Splicing factor 3A subunit 3, putative (PF3D7_0924700), Plasmodium falciparum

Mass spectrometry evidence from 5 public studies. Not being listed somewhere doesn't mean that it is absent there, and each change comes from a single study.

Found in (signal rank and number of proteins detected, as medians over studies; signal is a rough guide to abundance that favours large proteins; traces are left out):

- cultured cells (Plasmodium falciparum with Homo sapiens); rank 710 of 2500 (1 study)
- asexual blood stage (Plasmodium falciparum with Homo sapiens); rank 1100 of 5900 (1 study)
- gametocytes; rank 1000 of 4300 (1 study)
- cultured cells; rank 1100 of 3800 (2 studies, 1000 to 1300)
- stage V gametocytes; rank 1500 of 2300 (1 study)